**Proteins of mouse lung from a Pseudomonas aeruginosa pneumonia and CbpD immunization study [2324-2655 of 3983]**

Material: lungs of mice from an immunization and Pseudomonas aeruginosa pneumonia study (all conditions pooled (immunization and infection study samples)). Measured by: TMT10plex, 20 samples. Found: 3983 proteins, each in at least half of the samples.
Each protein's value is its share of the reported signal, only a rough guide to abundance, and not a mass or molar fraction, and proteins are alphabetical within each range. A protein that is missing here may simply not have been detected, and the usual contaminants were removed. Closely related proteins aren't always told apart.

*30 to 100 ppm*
Abca3 [Q8R420]; Abcf1 [Q6P542]; Acp5 [Q05117]; Ado [Q6PDY2]; Aimp2 [Q8R010]; Akap13 [E9Q394]; Akt1s1 [Q9D1F4]; Aldh16a1 [Q571I9]; Aldh3b1 [Q80VQ0]; Aldoc [P05063]; Amdhd2 [Q8JZV7]; Ank3 [G5E8K5]; Ap3d1 [O54774]; Ap3m1/Ap3m2 [Q9JKC8]; Appl1 [Q8K3H0]; Arfgap1 [Q9EPJ9]; Arfgap3 [Q9D8S3].
Arhgef2 [Q60875]; Arl2 [Q9D0J4]; Ate1 [Q9Z2A5]; Atg3 [Q9CPX6]; Atg5 [Q99J83]; Atox1 [O08997]; Atp6v1d [P57746]; Bicd2 [Q921C5]; Btk [P35991]; C1qa [P98086]; C1qb [P14106]; Ca13 [Q9D6N1]; Camp [P51437]; Carm1 [Q9WVG6]; Casp7 [P97864]; Cavin3 [Q91VJ2]; Cbfb [Q08024].
Cbl [P22682]; Cbx1 [P83917]; Ccdc43 [Q9CR29]; Cd38 [P56528]; Cd44 [P15379]; Cd74 [P04441]; Cd82 [P40237]; Cdc73 [Q8JZM7]; Cdk2/Cdk3 [P97377]; Cdk5rap3 [Q99LM2]; Cdk6 [Q64261]; Cenpf [E9Q3P4]; Cfap36 [Q8C6E0]; Cfdp1 [O88271]; Cggbp1 [Q8BHG9]; Chlsn [Q9CXL3]; Clybl [Q8R4N0].
Cnot3 [Q8K0V4]; Cnp [P16330]; Cobll1 [Q3UMF0]; Cops7a [Q9CZ04]; Cpox [P36552]; Crym [O54983]; Cryzl1 [Q921W4]; Cryzl2 [Q3UNZ8]; Cse1l [Q9ERK4]; Cst3 [P21460]; Cul4a [Q3TCH7]; Cyp2b19 [O55071]; Cyp2s1 [Q9DBX6]; Dap [Q91XC8]; Dapk2 [Q8VDF3]; Dctn3 [Q9Z0Y1]; Dennd3 [A2RT67].
Dhx36 [Q8VHK9]; Dip2c [E9PWR4]; Dlgap4 [B1AZP2]; Dnajc10 [Q9DC23]; Dnajc24 [Q91ZF0]; Dnajc7 [Q9QYI3]; Dpp8 [Q80YA7]; Dpysl5 [Q9EQF6]; Dtymk [P97930]; Dus3l [Q91XI1]; Dynll1/Dynll2 [P63168]; Echdc2 [Q3TLP5]; Edc4 [Q3UJB9]; Efnb1 [P52795]; Efnb2 [P52800]; Ehd3 [Q9QXY6]; Eif4g2 [Q62448].
Emilin1 [Q99K41]; Enah [Q03173]; Eng [Q63961]; Eogt [Q8BYW9]; Epx [P49290]; Erbin [Q80TH2]; Erlin2 [Q8BFZ9]; Evpl [Q9D952]; F10 [O88947]; F13b [Q07968]; Faim [Q9WUD8]; FAM120A [Q6A0A9]; Fam50a [Q9WV03]; Fam98b [Q80VD1]; Fblim1 [Q71FD7]; Fbxo22 [Q78JE5]; Fbxo6 [Q9QZN4].
Fdx1 [P46656]; Fdxr [Q61578]; Fech [P22315]; Fgd5 [Q80UZ0]; Fip1l1 [Q9D824]; Fkbp15 [Q6P9Q6]; Flot1 [O08917]; Flrt3 [Q8BGT1]; Fuca1 [Q99LJ1]; Galc [P54818]; Gatd1 [Q8BFQ8]; Gbp6/Gbp4 [A0A0G2JDV3]; Gfpt1 [P47856]; Gipc1 [Q9Z0G0]; Gipc2 [Q9Z2H7]; Gk [Q64516]; Gltp [Q9JL62].
Glyr1 [Q922P9]; Golga4 [Q91VW5]; Gorasp2 [Q99JX3]; Gps1 [Q99LD4]; Gtf2f2 [Q8R0A0]; Gzma [P11032]; Hddc2 [Q3SXD3]; Hddc3 [Q9D114]; Hs1bp3 [Q3TC93]; Igf1r [Q60751]; Igfbp3 [P47878]; Ighv1-81 [A0A075B5Y4]; Ighv6-6 [P01804]; Igkv16-104 [A0A0B4J1I1]; Igkv2-137 [P01630]; Igkv3-1 [A0A075B5P1]; Igkv6-20 [A0A140T8P2].
Iglv1 [P01723]; Il36g [Q8R460]; Ilkap [Q8R0F6]; Inpp5b [Q8K337]; Ipo5 [Q8BKC5]; Irgm1 [Q60766]; Itga6 [Q61739]; Itga8 [A2ARA8]; Itgav [P43406]; Itgb5 [O70309]; Itpkb [B2RXC2]; Itsn2 [Q9Z0R6]; Lamp1 [P11438]; Lancl1 [O89112]; Lcmt1 [A0A0U1RNF2]; Lman1 [Q9D0F3]; Lman2 [Q9DBH5].
Luc7l3 [Q5SUF2]; Mad2l1 [Q9Z1B5]; Man1a1 [P45700]; Map2 [P20357]; Mapkapk3 [Q3UMW7]; Marcksl1 [P28667]; Mark2 [Q05512]; Mat1a [Q91X83]; Mbnl1/Mbnl2 [Q9JKP5]; Mcm7 [Q61881]; Mettl27 [Q8BGM4]; Mgll [O35678]; Mindy1 [Q76LS9]; Mindy3 [Q9CV28]; Mob1a/Mob1b [Q921Y0]; Mocs1 [Q5RKZ7]; Mtarc2 [Q922Q1].
Mthfd1l [Q3V3R1]; Mtr [A6H5Y3]; Mtres1 [Q9CQF4]; Mvk [Q9R008]; Myl9 [Q9CQ19]; Myom3 [A2ABU4]; Myzap [Q3UIJ9]; Nadk2 [Q8C5H8]; Nanp [Q9CPT3]; Napg [Q9CWZ7]; Naprt [Q8CC86]; Nck2 [O55033]; Ndufa9 [Q9DC69]; Ndufs8 [Q8K3J1]; Ndufv1 [Q91YT0]; Nfs1 [Q9Z1J3]; Ngly1 [Q9JI78].
Nmral1 [Q8K2T1]; Nop58 [Q6DFW4]; Nptn [P97300]; Nsun2 [Q1HFZ0]; Nt5dc2 [A0A2I3BR81]; Nudcd2 [Q9CQ48]; Nup153 [E9Q3G8]; Nup62 [Q63850]; Nxn [P97346]; Ogfr [Q99PG2]; Osbpl2 [Q8BX94]; Osgep [Q8BWU5]; Oxr1 [Q4KMM3]; Oxsr1 [Q6P9R2]; P03977 (Ig kappa chain V-III region 50S10.1); Pard6b [Q9JK83]; Parvb [Q9ES46].
Pcnp [Q6P8I4]; Pdcd10 [Q8VE70]; Pdcd6 [P12815]; Pdk3 [Q922H2]; Pdlim3 [O70209]; Pds5b [Q4VA53]; Pef1 [Q8BFY6]; Pfn2 [Q9JJV2]; Phactr4 [Q501J7]; Phldb2 [Q8K1N2]; Pin1 [Q9QUR7]; Pin4 [Q9CWW6]; Pip4k2b [Q80XI4]; Plcb2 [A3KGF7]; Pld3 [O35405]; Plekho2 [Q8K124]; Plod1 [Q9R0E2].
Plod3 [Q9R0E1]; Pls1 [Q3V0K9]; Pofut2 [Q8VHI3]; Polr2h [Q923G2]; Ppbp [Q9EQI5]; Pqbp1 [Q91VJ5]; Pram1 [Q6BCL1]; Prg4 [Q9JM99]; Prkaa1 [Q5EG47]; Prkab1 [Q9R078]; Prkca [P20444]; Proc [P33587]; Prpf3 [Q922U1]; Prpsap1 [Q9D0M1]; Prune1 [Q8BIW1]; Psap [Q61207]; Psph [Q99LS3].
Pter [Q60866]; Ptk2 [P34152]; Ptprg [Q05909]; Ptx3 [P48759]; Rab22a [P35285]; Rab27b [Q99P58]; Rab31 [Q921E2]; Rab32 [Q9CZE3]; Rab35 [Q6PHN9]; Ranbp3 [Q9CT10]; Rap2a/Rap2b [Q80ZJ1]; Rarres2 [Q9DD06]; Rbm22 [Q8BHS3]; Rbm25 [B2RY56]; Rbms1 [Q91W59]; Rgcc [Q9DBX1]; Rgn [Q64374].
Rnf213 [E9Q555]; Rnmt [Q9D0L8]; Rp2 [Q9EPK2]; Rpl14 [Q9CR57]; Rpl37a [P61514]; Rwdd1 [Q9CQK7]; Sat2 [Q6P8J2]; Scarb2 [O35114]; Sec13 [Q9D1M0]; Sec23ip [Q6NZC7]; Sec24b [Q80ZX0]; Selenoh [Q3UQA7]; Sema7a [Q9QUR8]; Sephs2 [P97364]; Sepsecs [Q6P6M7]; Septin10 [Q8C650]; Septin6 [Q9R1T4].
Serpina3f [Q80X76]; Setd7 [Q8VHL1]; Sgsh [Q9EQ08]; Sh3bgrl2 [Q8BG73]; Slc25a1 [Q8JZU2]; Slfn5 [Q8CBA2]; Smap [Q9R0P4]; Smap2 [Q7TN29]; Smarcb1 [Q9Z0H3]; Smc1b [Q920F6]; Smpx [Q9DC77]; Snx15 [Q91WE1]; Snx27 [Q3UHD6]; Snx4 [Q91YJ2]; Spag7 [Q7TNE3]; Spg21 [Q9CQC8]; Srp14 [P16254].
Srp9 [P49962]; Stat6 [P52633]; Steap3 [Q8CI59]; Stim1 [P70302]; Strn4 [P58404]; Stub1 [Q9WUD1]; Stxbp2 [Q64324]; Stxbp3 [Q60770]; Tap1 [P21958]; Tap2 [P36371]; Tapbp [Q9R233]; Tars2 [Q3UQ84]; Tax1bp3 [Q9DBG9]; Tbce [Q8CIV8]; Tecpr1 [Q80VP0]; Thoc3 [Q8VE80]; Thyn1 [Q91YJ3].
Tkfc [Q8VC30]; Tln2 [Q71LX4]; Tmed2 [Q9R0Q3]; Tmx3 [Q8BXZ1]; Toe1 [Q9D2E2]; Tollip [Q9QZ06]; Tomm34 [Q9CYG7]; Trappc6b [Q9D289]; Trappc8 [A0A286YCX6]; Trmt5 [Q9D0C4]; Ttc1 [Q91Z38]; Txn2 [P97493]; Ube2a [Q9Z255]; Ube2i [P63280]; Ube2m [P61082]; Ubqln2 [Q9QZM0]; Ubr4 [A2AN08].
Uqcr10 [Q8R1I1]; Vav1 [P27870]; Vps13c [Q8BX70]; Vsir [Q9D659]; Vsnl1 [P62761]; Wbp11 [Q923D5]; Wdr26 [Q8C6G8]; Ykt6 [Q9CQW1]; Yod1 [Q8CB27].